RPL35 (Large ribosomal subunit protein uL29) in Gallus gallus

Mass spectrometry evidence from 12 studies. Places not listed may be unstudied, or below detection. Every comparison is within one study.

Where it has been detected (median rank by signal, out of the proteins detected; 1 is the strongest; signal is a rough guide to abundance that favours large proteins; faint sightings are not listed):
- midbrain	#150 of 5800 (1 study)
- chondrogenic micromass culture	#220 of 5900 (1 study)
- skeletal muscle	#110 of 1000 (1 study)
- DT40 cells	#250 of 5100 (2 studies, 210 to 300)
- liver	#390 of 3300 (2 studies, 130 to 660)
- upper beak epithelium	#280 of 1500 (1 study)
- embryonic fibroblasts	#360 of 2300 (1 study)
- egg tooth	#300 of 1400 (1 study)
- DF-1 cells (Gallus gallus with Infectious bursal disease virus)	#680 of 2900 (1 study)
- brain	#1000 of 6300 (1 study)
- DF-1 cells	#790 of 2800 (1 study)
- bursa of Fabricius (Gallus gallus with Reticuloendotheliosis virus)	#3300 of 5600 (1 study)

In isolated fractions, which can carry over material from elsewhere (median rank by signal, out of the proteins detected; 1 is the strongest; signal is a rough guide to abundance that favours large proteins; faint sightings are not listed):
- DT40 cells, chromatin	#970 of 4200 (1 study)

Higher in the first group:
- day 15 vs day 1 of chondrogenic culture, in chondrogenic micromass cultures from chicken embryonic limb bud chondroprogenitor cells: 2.2x (n=3)
- day 6 vs day 1 of chondrogenic culture, in chondrogenic micromass cultures from chicken embryonic limb bud chondroprogenitor cells: 2.1x (n=3)

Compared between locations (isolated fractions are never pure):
- migrasomes (collagen) vs cell body, in Gallus gallus embryo cells: 3x higher (n=3)